Title: Thiol methyltransferase 2 (CHLRE_04g215600v5) in Chlamydomonas reinhardtii

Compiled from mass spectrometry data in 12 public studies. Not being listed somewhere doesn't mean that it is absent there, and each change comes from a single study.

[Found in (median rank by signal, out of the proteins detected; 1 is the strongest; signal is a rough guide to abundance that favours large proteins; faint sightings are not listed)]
  cultured cells; #1400 of 2800 (12 studies, middle half 1100 to 1700)

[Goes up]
  high light for 24 h vs normal light [Chlamydomonas reinhardtii cells grown photoautotrophically in TP medium (strains CC-124, CC-125 and CC-4375 IFT46::YFP)]: 2x (n=12)
  very low CO2 (24 h) vs high CO2, in CP12 deletion mutant [Chlamydomonas reinhardtii CC-4349 cells grown photoautotrophically]: 1.7x (n=6)